# SPECC1 Sperm antigen with calponin homology and coiled-coil domains 1, Sus scrofa [A0A287AQ48]

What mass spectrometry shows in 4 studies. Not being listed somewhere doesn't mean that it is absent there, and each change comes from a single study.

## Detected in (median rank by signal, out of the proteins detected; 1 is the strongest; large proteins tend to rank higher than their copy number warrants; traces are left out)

• endometrium — no. 2000 of 5100 (1 study)
• anterior pituitary cells — no. 2700 of 6400 (1 study)
• pancreatic ductal organoids — no. 3800 of 8300 (1 study)
• cerebral cortex — no. 2800 of 4600 (1 study)
• caudate nucleus — no. 3200 of 5100 (1 study)